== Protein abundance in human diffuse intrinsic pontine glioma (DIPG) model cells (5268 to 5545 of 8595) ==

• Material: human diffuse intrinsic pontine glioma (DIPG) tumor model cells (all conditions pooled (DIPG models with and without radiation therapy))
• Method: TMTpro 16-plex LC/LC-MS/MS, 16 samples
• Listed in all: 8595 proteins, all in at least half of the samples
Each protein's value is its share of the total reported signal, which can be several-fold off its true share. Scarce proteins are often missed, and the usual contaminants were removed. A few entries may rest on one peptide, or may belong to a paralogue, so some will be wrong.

rank	symbol	accession	protein	share (ppm)
5268	NRBF2	Q96F24	Nuclear receptor-binding factor 2	15
5269	CCDC14	Q49A88	Coiled-coil domain-containing protein 14	15
5270	PALD1	Q9ULE6	Paladin	15
5271	PPFIBP1-ALK	G5EKE5	Tyrosine-protein kinase receptor	15
5272	HMGXB4	Q9UGU5	HMG domain-containing protein 4	15
5273	CLPTM1L	Q96KA5	Lipid scramblase CLPTM1L	15
5274	MYCBP2	O75592	E3 ubiquitin-protein ligase MYCBP2	15
5275	WDR43	Q15061	WD repeat-containing protein 43	15
5276	ANKS1A	Q92625	Ankyrin repeat and SAM domain-containing protein 1A	15
5277	PIGO	Q8TEQ8	GPI ethanolamine phosphate transferase 3, catalytic subunit	15
5278	RFTN2	Q52LD8	Raftlin-2	15
5279	PPFIA3	O75145	Liprin-alpha-3	15
5280	ARHGAP5	Q13017	Rho GTPase-activating protein 5	15
5281	RALBP1	Q15311	RalA-binding protein 1	15
5282	MTIF2	P46199	Translation initiation factor IF-2, mitochondrial	15
5283	B4GALT5	O43286	Beta-1,4-galactosyltransferase 5	15
5284	CSNK1G1	U3KQB3	Non-specific serine/threonine protein kinase	15
5285	TSC1	Q92574	Hamartin	15
5286	SALL3	Q9BXA9	Sal-like protein 3	14
5287	CEP350	Q5VT06	Centrosome-associated protein 350	14
5288	QTRT1	Q9BXR0	Queuine tRNA-ribosyltransferase catalytic subunit 1	14
5289	RTKN	Q9BST9	Rhotekin	14
5290	THOC7	Q6I9Y2	THO complex subunit 7	14
5291	DCBLD2	Q96PD2	Discoidin, CUB and LCCL domain-containing protein 2	14
5292	B4DUE5	B4DUE5	cDNA FLJ58245, highly similar to Receptor-type tyrosine-protein phosphatase epsilon	14
5293	HSPA12A	O43301	Heat shock 70 kDa protein 12A	14
5294	AGT	P01019	Angiotensinogen	14
5295	GLE1	Q53GS7	mRNA export factor GLE1	14
5296	LDLR	P01130	Low-density lipoprotein receptor	14
5297	FPGT-TNNI3K	A0A3B3ITB1	FPGT-TNNI3K readthrough	14
5298	ENGASE	Q8NFI3	Cytosolic endo-beta-N-acetylglucosaminidase	14
5299	SELENOO	Q9BVL4	Protein adenylyltransferase SelO, mitochondrial	14
5300	KLHL13	Q9P2N7	Kelch-like protein 13	14
5301	B4DDH4	B4DDH4	cDNA FLJ58446, highly similar to Nicotinate-nucleotide pyrophosphorylase (carboxylating)	14
5302	SLC2A13	Q96QE2	Proton myo-inositol cotransporter	14
5303	PHF8	Q9UPP1	Histone lysine demethylase PHF8	14
5304	GPD1	P21695	Glycerol-3-phosphate dehydrogenase [NAD(+)], cytoplasmic	14
5305	UBA5	Q9GZZ9	Ubiquitin-like modifier-activating enzyme 5	14
5306	GCC2	Q8IWJ2	GRIP and coiled-coil domain-containing protein 2	14
5307	MAD2L2	Q9UI95	Mitotic spindle assembly checkpoint protein MAD2B	14
5308	POLG	P54098	DNA polymerase subunit gamma-1	14
5309	PRPF18	Q99633	Pre-mRNA-splicing factor 18	14
5310	NT5DC3	Q86UY8	5'-nucleotidase domain-containing protein 3	14
5311	RAB33B	Q9H082	Ras-related protein Rab-33B	14
5312	SATB1	Q01826	DNA-binding protein SATB1	14
5313	VPS50	Q96JG6	Syndetin	14
5314	TRIM3	O75382	Tripartite motif-containing protein 3	14
5315	PGGT1B	P53609	Geranylgeranyl transferase type-1 subunit beta	14
5316	MAB21L1	Q13394	Putative nucleotidyltransferase MAB21L1	14
5317	CDCA8	Q53HL2	Borealin	14
5318	CCDC141	Q6ZP82	Coiled-coil domain-containing protein 141	14
5319	TRAPPC9	Q96Q05	Trafficking protein particle complex subunit 9	14
5320	ZNF48	Q96MX3	Zinc finger protein 48	14
5321	ARIH2	O95376	E3 ubiquitin-protein ligase ARIH2	14
5322	PITPNM1	O00562	Membrane-associated phosphatidylinositol transfer protein 1	14
5323	TRAPPC11	Q7Z392	Trafficking protein particle complex subunit 11	14
5324	WDR45B	Q5MNZ6	WD repeat domain phosphoinositide-interacting protein 3	14
5325	CLDND1	Q9NY35	Claudin domain-containing protein 1	14
5326	CYP20A1	Q6UW02	Cytochrome P450 20A1	14
5327	PARP9	Q8IXQ6	Protein mono-ADP-ribosyltransferase PARP9	14
5328	NEMP1	O14524	Nuclear envelope integral membrane protein 1	14
5329	URB2	Q14146	Unhealthy ribosome biogenesis protein 2 homolog	14
5330	UBE2A	P49459	Ubiquitin-conjugating enzyme E2 A	14
5331	MED8	Q96G25	Mediator of RNA polymerase II transcription subunit 8	14
5332	REEP3	Q6NUK4	Receptor expression-enhancing protein 3	14
5333	UBN1	Q9NPG3	Ubinuclein-1	14
5334	FAR1	Q8WVX9	Fatty acyl-CoA reductase 1	14
5335	SMG5	Q9UPR3	Nonsense-mediated mRNA decay factor SMG5	14
5336	AKAP11	Q9UKA4	A-kinase anchor protein 11	14
5337	RSBN1	Q5VWQ0	Lysine-specific demethylase 9	14
5338	HAUS7	Q99871	HAUS augmin-like complex subunit 7	14
5339	ZNF451	Q9Y4E5	E3 SUMO-protein ligase ZNF451	14
5340	CAPN5	O15484	Calpain-5	14
5341	Q5ISC7	Q5ISC7	Predicted NUP98/PRRX2 fusion protein	14
5342	BIRC3	Q13489	Baculoviral IAP repeat-containing protein 3	14
5343	DOCK4	Q8N1I0	Dedicator of cytokinesis protein 4	14
5344	CDC34	P49427	Ubiquitin-conjugating enzyme E2 R1	14
5345	AKAP17A	Q02040	A-kinase anchor protein 17A	14
5346	RREB1	Q92766	Ras-responsive element-binding protein 1	14
5347	YEATS4	O95619	YEATS domain-containing protein 4	14
5348	NCKIPSD	Q9NZQ3	NCK-interacting protein with SH3 domain	14
5349	FEZ2	Q9UHY8	Fasciculation and elongation protein zeta-2	14
5350	MFF	A0A0A0MS29	Mitochondrial fission factor	14
5351	BAHD1	Q8TBE0	Bromo adjacent homology domain-containing 1 protein	14
5352	TRIM4	Q9C037	E3 ubiquitin-protein ligase TRIM4	14
5353	MAP3K4	Q9Y6R4	Mitogen-activated protein kinase kinase kinase 4	14
5354	GRIA1	P42261	Glutamate receptor 1	14
5355	SRR	Q9GZT4	Serine racemase	14
5356	CITED1	Q99966	Cbp/p300-interacting transactivator 1	14
5357	TMEM131	Q92545	Transmembrane protein 131	14
5358	GM2A	P17900	Ganglioside GM2 activator	14
5359	RNF41	Q9H4P4	E3 ubiquitin-protein ligase NRDP1	14
5360	MSANTD2	Q6P1R3	Myb/SANT-like DNA-binding domain-containing protein 2	14
5361	ZNF384	Q8TF68	Zinc finger protein 384	14
5362	EVI5L	Q96CN4	EVI5-like protein	14
5363	REEP6	Q96HR9	Receptor expression-enhancing protein 6	14
5364	CKAP2	Q8WWK9	Cytoskeleton-associated protein 2	14
5365	SLC1A1	P43005	Excitatory amino acid transporter 3	14
5366	RPP14	O95059	Ribonuclease P protein subunit p14	14
5367	CHN1	P15882	N-chimaerin	14
5368	FRA10AC1	Q70Z53	Protein FRA10AC1	14
5369	DLL3	Q9NYJ7	Delta-like protein 3	14
5370	OTUD4	Q01804	OTU domain-containing protein 4	14
5371	GPATCH1	Q9BRR8	G patch domain-containing protein 1	14
5372	ZBTB43	O43298	Zinc finger and BTB domain-containing protein 43	14
5373	TCEAL2	Q9H3H9	Transcription elongation factor A protein-like 2	14
5374	EGFR	P00533	Epidermal growth factor receptor	14
5375	TRIM65	Q6PJ69	E3 ubiquitin-protein ligase TRIM65	14
5376	C1orf122	Q6ZSJ8	Uncharacterized protein C1orf122	14
5377	SECISBP2	Q96T21	Selenocysteine insertion sequence-binding protein 2	14
5378	SLX9	Q9NSI2	Ribosome biogenesis protein SLX9 homolog	14
5379	DPP6	P42658	A-type potassium channel modulatory protein DPP6	14
5380	GSTCD	Q8NEC7	Glutathione S-transferase C-terminal domain-containing protein	14
5381	PREB	Q9HCU5	Guanine nucleotide-exchange factor SEC12	14
5382	HECTD3	Q5T447	E3 ubiquitin-protein ligase HECTD3	14
5383	CDCA2	Q69YH5	Cell division cycle-associated protein 2	14
5384	TSHZ2	Q9NRE2	Teashirt homolog 2	14
5385	CAV1	Q03135	Caveolin-1	14
5386	FAM177A1	Q8N128	Protein FAM177A1	14
5387	PRKCD	Q05655	Protein kinase C delta type	14
5388	SP140L	Q9H930	Nuclear body protein SP140-like protein	14
5389	B7Z7D1	B7Z7D1	Non-specific serine/threonine protein kinase	14
5390	SNTA1	Q13424	Alpha-1-syntrophin	14
5391	TIMM8A	O60220	Mitochondrial import inner membrane translocase subunit Tim8 A	14
5392	CENPH	Q9H3R5	Centromere protein H	14
5393	DCAF16	Q9NXF7	DDB1- and CUL4-associated factor 16	14
5394	TLR3	O15455	Toll-like receptor 3	14
5395	ABCC4	O15439	ATP-binding cassette sub-family C member 4	14
5396	WDR13	Q6NXG4	WDR13 protein	14
5397	SAT2	Q96F10	Thialysine N-epsilon-acetyltransferase	14
5398	SURF1	Q15526	Surfeit locus protein 1	14
5399	DNAAF5	Q86Y56	Dynein axonemal assembly factor 5	14
5400	CNIH4	Q9P003	Protein cornichon homolog 4	14
5401	B4DWN9	B4DWN9	cDNA FLJ55258, highly similar to Homo sapiens pleckstrin homology domain containing, family F member 1, mRNA	14
5402	NDUFS5	O43920	NADH dehydrogenase [ubiquinone] iron-sulfur protein 5	14
5403	KCMF1	Q9P0J7	E3 ubiquitin-protein ligase KCMF1	14
5404	CD109	Q6YHK3	CD109 antigen	14
5405	DNAJC30	Q96LL9	DnaJ homolog subfamily C member 30, mitochondrial	14
5406	ABLIM1	O14639	Actin-binding LIM protein 1	14
5407	SRGAP1	Q7Z6B7	SLIT-ROBO Rho GTPase-activating protein 1	14
5408	BBIP1	A8MTZ0	BBSome-interacting protein 1	14
5409	DHRS1	Q96LJ7	Dehydrogenase/reductase SDR family member 1	14
5410	C18orf32	Q8TCD1	UPF0729 protein C18orf32	14
5411	DMTN	Q08495	Dematin	14
5412	SALL1	Q9NSC2	Sal-like protein 1	14
5413	FAM120B	Q96EK7	Constitutive coactivator of peroxisome proliferator-activated receptor gamma	14
5414	FOXRED1	Q96CU9	FAD-dependent oxidoreductase domain-containing protein 1	14
5415	BIRC2	Q13490	Baculoviral IAP repeat-containing protein 2	14
5416	MTMR1	Q13613	Phosphatidylinositol-3-phosphate phosphatase MTMR1	14
5417	MED13L	Q71F56	Mediator of RNA polymerase II transcription subunit 13-like	14
5418	CCDC46	A2RRR7	CCDC46 protein	14
5419	RBM45	Q8IUH3	RNA-binding protein 45	14
5420	TFCP2	Q12800	Alpha-globin transcription factor CP2	14
5421	RAB39A	Q14964	Ras-related protein Rab-39A	14
5422	PHF23	Q9BUL5	PHD finger protein 23	14
5423	C11orf96	Q7Z7L8	Uncharacterized protein C11orf96	14
5424	COMMD3	Q9UBI1	COMM domain-containing protein 3	14
5425	OSBPL2	Q9H1P3	Oxysterol-binding protein-related protein 2	14
5426	TASOR2	Q5VWN6	Protein TASOR 2	14
5427	ANKRD52	Q8NB46	Serine/threonine-protein phosphatase 6 regulatory ankyrin repeat subunit C	14
5428	SCN1A	P35498	Sodium channel protein type 1 subunit alpha	14
5429	ZNF521	Q96K83	Zinc finger protein 521	14
5430	WDR55	Q9H6Y2	WD repeat-containing protein 55	14
5431	MRPL55	Q7Z7F7	Large ribosomal subunit protein mL55	14
5432	ARHGAP44	Q17R89	Rho GTPase-activating protein 44	14
5433	TM7SF2	O76062	Delta(14)-sterol reductase TM7SF2	14
5434	B4GALNT1	Q00973	Beta-1,4 N-acetylgalactosaminyltransferase 1	14
5435	TUT7	Q5VYS8	Terminal uridylyltransferase 7	14
5436	STON2	Q8WXE9	Stonin-2	14
5437	URGCP	Q8TCY9	Up-regulator of cell proliferation	14
5438	ATF7IP	Q6VMQ6	Activating transcription factor 7-interacting protein 1	14
5439	INTS14	Q96SY0	Integrator complex subunit 14	14
5440	CRACD	Q6ZU35	Capping protein-inhibiting regulator of actin dynamics	14
5441	TRAF6	Q9Y4K3	TNF receptor-associated factor 6	14
5442	ARMCX2	Q7L311	Armadillo repeat-containing X-linked protein 2	14
5443	PCLAF	Q15004	PCNA-associated factor	14
5444	SLMAP	A0A5F9VB99	Sarcolemmal membrane-associated protein	14
5445	C12orf43	F5H7W8	Protein CUSTOS	14
5446	FBXL20	Q96IG2	F-box/LRR-repeat protein 20	14
5447	USP34	Q70CQ2	Ubiquitin carboxyl-terminal hydrolase 34	14
5448	FAHD1	Q6P587	Oxaloacetate tautomerase FAHD1, mitochondrial	14
5449	TACC1	O75410	Transforming acidic coiled-coil-containing protein 1	14
5450	PLEKHF2	Q9H8W4	Pleckstrin homology domain-containing family F member 2	14
5451	AFTPH	Q6ULP2	Aftiphilin	14
5452	VPS52	Q8N1B4	Vacuolar protein sorting-associated protein 52 homolog	14
5453	ECD	O95905	Protein ecdysoneless homolog	14
5454	DENND4C	Q5VZ89	DENN domain-containing protein 4C	14
5455	USF2	Q15853	Upstream stimulatory factor 2	14
5456	ULK3	Q6PHR2	Serine/threonine-protein kinase ULK3	14
5457	MAML2	Q8IZL2	Mastermind-like protein 2	14
5458	PLXNA3	P51805	Plexin-A3	14
5459	FAM20B	O75063	Glycosaminoglycan xylosylkinase	14
5460	SERF2	P84101	Small EDRK-rich factor 2	14
5461	ITPA	Q9BY32	Inosine triphosphate pyrophosphatase	14
5462	GUF1	Q8N442	Translation factor GUF1, mitochondrial	13
5463	COPS7B	Q9H9Q2	COP9 signalosome complex subunit 7b	13
5464	TSC2	H3BMQ0	Tuberin	13
5465	DENND1A	Q8TEH3	DENN domain-containing protein 1A	13
5466	MTMR6	Q9Y217	Phosphatidylinositol-3,5-bisphosphate 3-phosphatase MTMR6	13
5467	TPPP	O94811	Tubulin polymerization-promoting protein	13
5468	ZYG11B	Q9C0D3	Protein zyg-11 homolog B	13
5469	TULP3	O75386	Tubby-related protein 3	13
5470	SCAI	Q8N9R8	Protein SCAI	13
5471	DHX37	Q8IY37	Probable ATP-dependent RNA helicase DHX37	13
5472	NDUFA13	Q9P0J0	NADH dehydrogenase [ubiquinone] 1 alpha subcomplex subunit 13	13
5473	SHCBP1	Q8NEM2	SHC SH2 domain-binding protein 1	13
5474	OLFM2	O95897	Noelin-2	13
5475	SIRT1	Q96EB6	NAD-dependent protein deacetylase sirtuin-1	13
5476	RBM7	Q9Y580	RNA-binding protein 7	13
5477	C5orf22	Q49AR2	UPF0489 protein C5orf22	13
5478	SHARPIN	Q9H0F6	Sharpin	13
5479	CWF19L2	Q2TBE0	CWF19-like protein 2	13
5480	STARD3	Q14849	StAR-related lipid transfer protein 3	13
5481	DCP2	Q8IU60	m7GpppN-mRNA hydrolase	13
5482	FAM83G	A6ND36	Protein FAM83G	13
5483	BID	P55957	BH3-interacting domain death agonist	13
5484	PANK2	Q9BZ23	Pantothenate kinase 2, mitochondrial	13
5485	CPT1C	Q8TCG5	Palmitoyl thioesterase CPT1C	13
5486	MGA	Q8IWI9	MAX gene-associated protein	13
5487	CCDC174	Q6PII3	Coiled-coil domain-containing protein 174	13
5488	DSTYK	Q6XUX3	Dual serine/threonine and tyrosine protein kinase	13
5489	TONSL	Q96HA7	Tonsoku-like protein	13
5490	XIRP2	A4UGR9	Xin actin-binding repeat-containing protein 2	13
5491	HOMER3	Q9NSC5	Homer protein homolog 3	13
5492	PDZD8	Q8NEN9	PDZ domain-containing protein 8	13
5493	ALAD	P13716	Delta-aminolevulinic acid dehydratase	13
5494	RSL24D1	Q9UHA3	Probable ribosome biogenesis protein RLP24	13
5495	STX10	O60499	Syntaxin-10	13
5496	IKBKB	O14920	Inhibitor of nuclear factor kappa-B kinase subunit beta	13
5497	SMTN	P53814	Smoothelin	13
5498	ALG2	Q9H553	Alpha-1,3/1,6-mannosyltransferase ALG2	13
5499	CHN2	P52757	Beta-chimaerin	13
5500	CDC42EP3	Q9UKI2	Cdc42 effector protein 3	13
5501	PEX1	O43933	Peroxisomal ATPase PEX1	13
5502	FBLL1	A6NHQ2	RNA 2'-O-methyltransferase FBLL1	13
5503	RABAC1	Q9UI14	Prenylated Rab acceptor protein 1	13
5504	DHX35	Q9H5Z1	Probable ATP-dependent RNA helicase DHX35	13
5505	ATP6AP2	O75787	Renin receptor	13
5506	ERG28	Q9UKR5	Ergosterol biosynthetic protein 28 homolog	13
5507	BSCL2	H7BXM1	Seipin	13
5508	USP28	F5H6Q3	Ubiquitin carboxyl-terminal hydrolase 28	13
5509	TDG	Q13569	G/T mismatch-specific thymine DNA glycosylase	13
5510	KDM4B	O94953	Lysine-specific demethylase 4B	13
5511	SULT1A1	P50225	Sulfotransferase 1A1	13
5512	NABP2	Q9BQ15	SOSS complex subunit B1	13
5513	RPS6KB1	P23443	Ribosomal protein S6 kinase beta-1	13
5514	ECT2	Q9H8V3	Protein ECT2	13
5515	USP36	Q9P275	Ubiquitin carboxyl-terminal hydrolase 36	13
5516	ZC4H2	Q9NQZ6	Zinc finger C4H2 domain-containing protein	13
5517	AFAP1L2	Q8N4X5	Actin filament-associated protein 1-like 2	13
5518	CCNY	Q8ND76	Cyclin-Y	13
5519	GNPAT	O15228	Dihydroxyacetone phosphate acyltransferase	13
5520	INTS11	Q5TA45	Integrator complex subunit 11	13
5521	DCAF6	Q58WW2	DDB1- and CUL4-associated factor 6	13
5522	STX7	O15400	Syntaxin-7	13
5523	GEMIN8	Q9NWZ8	Gem-associated protein 8	13
5524	TGM2	P21980	Protein-glutamine gamma-glutamyltransferase 2	13
5525	DUSP23	Q9BVJ7	Dual specificity protein phosphatase 23	13
5526	LPCAT3	Q6P1A2	Lysophospholipid acyltransferase 5	13
5527	MEIOC	A2RUB1	Meiosis-specific coiled-coil domain-containing protein MEIOC	13
5528	ZDHHC13	Q8IUH4	Palmitoyltransferase ZDHHC13	13
5529	MTHFSD	Q2M296	Methenyltetrahydrofolate synthase domain-containing protein	13
5530	CMC4	P56277	Cx9C motif-containing protein 4	13
5531	VSTM2L	Q96N03	V-set and transmembrane domain-containing protein 2-like protein	13
5532	BLOC1S1	P78537	Biogenesis of lysosome-related organelles complex 1 subunit 1	13
5533	TYK2	P29597	Non-receptor tyrosine-protein kinase TYK2	13
5534	SBNO1	A3KN83	Protein strawberry notch homolog 1	13
5535	PUDP	Q08623	Pseudouridine-5'-phosphatase	13
5536	KLHL25	Q9H0H3	Kelch-like protein 25	13
5537	GMNN	O75496	Geminin	13
5538	ZNF512B	Q96KM6	Zinc finger protein 512B	13
5539	BBX	Q8WY36	HMG box transcription factor BBX	13
5540	CEP44	Q9C0F1	Centrosomal protein of 44 kDa	13
5541	PHLPP1	O60346	PH domain leucine-rich repeat-containing protein phosphatase 1	13
5542	NFU1	Q9UMS0	NFU1 iron-sulfur cluster scaffold homolog, mitochondrial	13
5543	NAGLU	P54802	Alpha-N-acetylglucosaminidase	13
5544	ASS1	P00966	Argininosuccinate synthase	13
5545	HERC1	Q15751	Probable E3 ubiquitin-protein ligase HERC1	13